Title: C35D10.5 (Ubiquinol-cytochrome c chaperone domain-containing protein), Caenorhabditis elegans

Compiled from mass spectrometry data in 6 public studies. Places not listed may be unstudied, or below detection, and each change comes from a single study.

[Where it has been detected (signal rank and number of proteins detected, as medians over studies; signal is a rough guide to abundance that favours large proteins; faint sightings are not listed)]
whole body | rank 2700 of 5100 (2 studies, 2200 to 3300)
whole organism | rank 2800 of 5300 (1 study)
whole animal | rank 3000 of 5500 (2 studies, 2600 to 3400)
L4 larva | rank 3500 of 6000 (1 study)

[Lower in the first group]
whole adult Caenorhabditis elegans worms fed E. coli HT115; adult day 12 vs adult day 2, both control RNAi: 2.5× (n=5)